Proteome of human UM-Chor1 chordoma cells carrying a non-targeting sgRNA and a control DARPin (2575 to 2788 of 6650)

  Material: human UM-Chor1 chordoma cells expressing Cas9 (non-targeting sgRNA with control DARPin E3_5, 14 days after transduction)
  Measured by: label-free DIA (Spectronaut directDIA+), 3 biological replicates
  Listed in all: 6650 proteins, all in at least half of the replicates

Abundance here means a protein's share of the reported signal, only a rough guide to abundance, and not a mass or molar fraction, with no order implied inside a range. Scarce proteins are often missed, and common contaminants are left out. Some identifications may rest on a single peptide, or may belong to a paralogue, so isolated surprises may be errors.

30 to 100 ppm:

| Gene | Description |
| --- | --- |
| AAMP | Angio-associated migratory cell protein |
| AAR2 | Protein AAR2 homolog |
| AARS2 | Alanine--tRNA ligase, mitochondrial |
| ACYP1 | Acylphosphatase-1 |
| AGO2 | Protein argonaute-2 |
| AKT1S1 | Proline-rich AKT1 substrate 1 |
| ALDH3B1 | Aldehyde dehydrogenase family 3 member B1 |
| ALKBH5 | RNA demethylase ALKBH5 |
| ANK2 | Ankyrin-2 |
| ANO10 | Anoctamin-10 |
| AP1S2 | AP-1 complex subunit sigma-2 |
| AQR | RNA helicase aquarius |
| ARAP1 | Arf-GAP with Rho-GAP domain, ANK repeat and PH domain-containing protein 1 |
| ARHGEF10 | Rho guanine nucleotide exchange factor 10 |
| ARMC8 | Armadillo repeat-containing protein 8 |
| ASCC3 | Activating signal cointegrator 1 complex subunit 3 |
| ATG5 | Autophagy protein 5 |
| ATL2 | Atlastin-2 |
| ATP13A2 | Polyamine-transporting ATPase 13A2 |
| BAG6 | Large proline-rich protein BAG6 |
| BAZ2A | Bromodomain adjacent to zinc finger domain protein 2A |
| BRCC3 | Lys-63-specific deubiquitinase BRCC36 |
| CANT1 | Soluble calcium-activated nucleotidase 1 |
| CCDC22 | Coiled-coil domain-containing protein 22 |
| CDK7 | Cyclin-dependent kinase 7 |
| CDS2 | Phosphatidate cytidylyltransferase 2 |
| CERS6 | Ceramide synthase 6 |
| CERT1 | Ceramide transfer protein |
| CHP1 | Calcineurin B homologous protein 1 |
| CHUK | Inhibitor of nuclear factor kappa-B kinase subunit alpha |
| CLN6 | Ceroid-lipofuscinosis neuronal protein 6 |
| CLTA | Clathrin light chain A |
| CMSS1 | Protein CMSS1 |
| CNBP | CCHC-type zinc finger nucleic acid binding protein |
| COA6 | Cytochrome c oxidase assembly factor 6 homolog |
| COBLL1 | Cordon-bleu protein-like 1 |
| COMMD2 | COMM domain-containing protein 2 |
| COPS2 | COP9 signalosome complex subunit 2 |
| COPS7B | COP9 signalosome complex subunit 7b |
| CORO7 | Coronin-7 |
| CPNE2 | Copine-2 |
| CPSF2 | Cleavage and polyadenylation specificity factor subunit 2 |
| CTIF | CBP80/20-dependent translation initiation factor |
| CTPS2 | CTP synthase 2 |
| CTSA | Lysosomal protective protein |
| CYP51A1 | Lanosterol 14-alpha demethylase |
| DAP3 | Small ribosomal subunit protein mS29 |
| DDX51 | ATP-dependent RNA helicase DDX51 |
| DDX56 | Probable ATP-dependent RNA helicase DDX56 |
| DHCR24 | Delta(24)-sterol reductase |
| DHRS11 | Dehydrogenase/reductase SDR family member 11 |
| DHRS2 | Dehydrogenase/reductase SDR family member 2, mitochondrial |
| DHRS7B | Dehydrogenase/reductase SDR family member 7B |
| DHRSX | Polyprenol dehydrogenase |
| DIDO1 | Death-inducer obliterator 1 |
| DIS3L2 | DIS3-like exonuclease 2 |
| DNAJB2 | DnaJ homolog subfamily B member 2 |
| DNAJC19 | Mitochondrial import inner membrane translocase subunit TIM14 |
| EDC3 | Enhancer of mRNA-decapping protein 3 |
| EI24 | Etoposide-induced protein 2.4 homolog |
| EIF1AX | Eukaryotic translation initiation factor 1A, X-chromosomal |
| EIF1AY | Eukaryotic translation initiation factor 1A, Y-chromosomal |
| EIF4E2 | Eukaryotic translation initiation factor 4E type 2 |
| ENSEMBL:ENSBTAP00000032840 | taurus) similar to apolipoprotein B, partial |
| EPHA4 | Ephrin type-A receptor 4 |
| ERH | Enhancer of rudimentary homolog |
| EXOC5 | Exocyst complex component 5 |
| EXOC7 | Exocyst complex component 7 |
| EXOC8 | Exocyst complex component 8 |
| EXOSC10 | Exosome complex component 10 |
| EXOSC6 | Exosome complex component MTR3 |
| EXOSC8 | Exosome complex component RRP43 |
| FAM91A1 | Protein FAM91A1 |
| FCHSD1 | F-BAR and double SH3 domains protein 1 |
| FIP1L1 | Pre-mRNA 3'-end-processing factor FIP1 |
| FMR1 | Fragile X messenger ribonucleoprotein 1 |
| FRMD6 | FERM domain-containing protein 6 |
| FRYL | Protein furry homolog-like |
| FTH1 | Ferritin heavy chain |
| G6PC3 | Glucose-6-phosphatase 3 |
| GADD45GIP1 | Large ribosomal subunit protein mL64 |
| GAK | Cyclin-G-associated kinase |
| GCDH | Glutaryl-CoA dehydrogenase, mitochondrial |
| GMPR2 | GMP reductase 2 |
| GOLGA3 | Golgin subfamily A member 3 |
| GOLGA7 | Golgin subfamily A member 7 |
| GOLM2 | Protein GOLM2 |
| HACD2 | Very-long-chain (3R)-3-hydroxyacyl-CoA dehydratase 2 |
| HAT1 | Histone acetyltransferase type B catalytic subunit |
| HDHD3 | Haloacid dehalogenase-like hydrolase domain-containing protein 3 |
| HINT2 | Adenosine 5'-monophosphoramidase HINT2 |
| HIP1R | Huntingtin-interacting protein 1-related protein |
| IFI35 | Interferon-induced 35 kDa protein |
| IGFBP3 | Insulin-like growth factor-binding protein 3 |
| ITGA5 | Integrin alpha-5 |
| KANK2 | KN motif and ankyrin repeat domain-containing protein 2 |
| KCT2 | Keratinocyte-associated transmembrane protein 2 |
| KGD4 | Alpha-ketoglutarate dehydrogenase component 4 |
| KLHL7 | Kelch-like protein 7 |
| KTN1 | Kinectin |
| LAMTOR3 | Ragulator complex protein LAMTOR3 |
| LCMT1 | Leucine carboxyl methyltransferase 1 |
| LDAH | Lipid droplet-associated hydrolase |
| LGALS3BP | Galectin-3-binding protein |
| LLPH | Protein LLP homolog |
| LMCD1 | LIM and cysteine-rich domains protein 1 |
| LRSAM1 | E3 ubiquitin-protein ligase LRSAM1 |
| LUZP1 | Leucine zipper protein 1 |
| MAP1LC3B2/MAP1LC3B | Microtubule-associated protein 1 light chain 3 beta 2 |
| MAP2K4 | Dual specificity mitogen-activated protein kinase kinase 4 |
| MAP4K4 | Mitogen-activated protein kinase kinase kinase kinase 4 |
| MFF | Mitochondrial fission factor |
| MINPP1 | Multiple inositol polyphosphate phosphatase 1 |
| MOCS3 | Adenylyltransferase and sulfurtransferase MOCS3 |
| MPI | Mannose-6-phosphate isomerase |
| MRPL1 | Large ribosomal subunit protein uL1m |
| MRPL13 | Large ribosomal subunit protein uL13m |
| MRPL28 | Large ribosomal subunit protein bL28m |
| MRPL40 | Large ribosomal subunit protein mL40 |
| MRPS31 | Small ribosomal subunit protein mS31 |
| MRPS9 | Small ribosomal subunit protein uS9m |
| MTMR12 | Myotubularin-related protein 12 |
| MTMR9 | Myotubularin-related protein 9 |
| MYO5B | Unconventional myosin-Vb |
| NAA35 | N-alpha-acetyltransferase 35, NatC auxiliary subunit |
| NASP | Nuclear autoantigenic sperm protein |
| NDRG3 | Protein NDRG3 |
| NDUFA8 | NADH dehydrogenase [ubiquinone] 1 alpha subcomplex subunit 8 |
| NDUFAF5 | Arginine-hydroxylase NDUFAF5, mitochondrial |
| NDUFS2 | NADH dehydrogenase [ubiquinone] iron-sulfur protein 2, mitochondrial |
| NFIC | Nuclear factor 1 C-type |
| NGEF | Ephexin-1 |
| NIFK | MKI67 FHA domain-interacting nucleolar phosphoprotein |
| NKRF | NF-kappa-B-repressing factor |
| NOC3L | Nucleolar complex protein 3 homolog |
| NOLC1 | Nucleolar and coiled-body phosphoprotein 1 |
| NTC |  |
| NUDCD3 | NudC domain-containing protein 3 |
| NUP133 | Nuclear pore complex protein Nup133 |
| NXF1 | Nuclear RNA export factor 1 |
| OAS2 | 2'-5'-oligoadenylate synthase 2 |
| OCIAD1 | OCIA domain-containing protein 1 |
| OGT | UDP-N-acetylglucosamine--peptide N-acetylglucosaminyltransferase 110 kDa subunit |
| OSBPL9 | Oxysterol-binding protein-related protein 9 |
| OXA1L | Mitochondrial inner membrane protein OXA1L |
| PATL1 | Protein PAT1 homolog 1 |
| PBDC1 | Protein PBDC1 |
| PBK | Lymphokine-activated killer T-cell-originated protein kinase |
| PCBD1 | Pterin-4-alpha-carbinolamine dehydratase |
| PDCL3 | Phosducin-like protein 3 |
| PDLIM2 | PDZ and LIM domain protein 2 |
| PDP1 | [Pyruvate dehydrogenase [acetyl-transferring]]-phosphatase 1, mitochondrial |
| PGRMC1 | Membrane-associated progesterone receptor component 1 |
| PIGU | GPI-anchor transamidase component PIGU |
| PLXNB2 | Plexin-B2 |
| PNPLA6 | Patatin-like phospholipase domain-containing protein 6 |
| POLR2B | DNA-directed RNA polymerase II subunit RPB2 |
| POLR2H | DNA-directed RNA polymerases I, II, and III subunit RPABC3 |
| POP1 | Ribonucleases P/MRP protein subunit POP1 |
| PPM1A | Protein phosphatase 1A |
| PPP1R8 | Nuclear inhibitor of protein phosphatase 1 |
| PPP6R3 | Serine/threonine-protein phosphatase 6 regulatory subunit 3 |
| PRKCD | Protein kinase C delta type |
| PRPF31 | U4/U6 small nuclear ribonucleoprotein Prp31 |
| PTER | N-acetyltaurine hydrolase |
| QPCTL | Glutaminyl-peptide cyclotransferase-like protein |
| QTRT1 | Queuine tRNA-ribosyltransferase catalytic subunit 1 |
| RAB11FIP1 | Rab11 family-interacting protein 1 |
| RAB9A | Ras-related protein Rab-9A |
| RANBP3 | Ran-binding protein 3 |
| RBM12B | RNA-binding protein 12B |
| RBM22 | Pre-mRNA-splicing factor RBM22 |
| RBM42 | RNA-binding protein 42 |
| RFC2 | Replication factor C subunit 2 |
| RIN1 | Ras and Rab interactor 1 |
| RPF2 | Ribosome production factor 2 homolog |
| SGTA | Small glutamine-rich tetratricopeptide repeat-containing protein alpha |
| SKP1 | S-phase kinase-associated protein 1 |
| SMPD4 | Sphingomyelin phosphodiesterase 4 |
| SMYD3 | Histone-lysine N-methyltransferase SMYD3 |
| SNRPC | U1 small nuclear ribonucleoprotein C |
| SNTB1 | Beta-1-syntrophin |
| SNW1 | SNW domain-containing protein 1 |
| SNX17 | Sorting nexin-17 |
| SPATA20 | Spermatogenesis-associated protein 20 |
| SPTLC3 | Serine palmitoyltransferase 3 |
| SQLE | Squalene monooxygenase |
| SRSF10 | Serine/arginine-rich splicing factor 10 |
| STAM2 | Signal transducing adapter molecule 2 |
| STXBP3 | Syntaxin-binding protein 3 |
| SYNGR1 | Synaptogyrin-1 |
| SYNGR3 | Synaptogyrin-3 |
| TGFBR1 | TGF-beta receptor type-1 |
| THOC3 | THO complex subunit 3 |
| TLCD3A | TLC domain-containing protein 3A |
| TMLHE | Trimethyllysine dioxygenase, mitochondrial |
| TPM4 | Tropomyosin alpha-4 chain |
| TPRKB | EKC/KEOPS complex subunit TPRKB |
| TRAPPC4 | Trafficking protein particle complex subunit 4 |
| TRMT10C | tRNA methyltransferase 10 homolog C |
| TTL | Tubulin--tyrosine ligase |
| TUBGCP2 | Gamma-tubulin complex component 2 |
| UQCRB | Cytochrome b-c1 complex subunit 7 |
| USP9X | Ubiquitin carboxyl-terminal hydrolase 9X |
| UTP4 | U3 small nucleolar RNA-associated protein 4 homolog |
| UTRN | Utrophin |
| UXT | Protein UXT |
| VPS11 | Vacuolar protein sorting-associated protein 11 homolog |
| VPS25 | Vacuolar protein-sorting-associated protein 25 |
| VPS26B | Vacuolar protein sorting-associated protein 26B |
| WDR43 | WD repeat-containing protein 43 |
| WIPI2 | WD repeat domain phosphoinositide-interacting protein 2 |
| YIPF5 | Protein YIPF5 |
| ZC2HC1A | Zinc finger C2HC domain-containing protein 1A |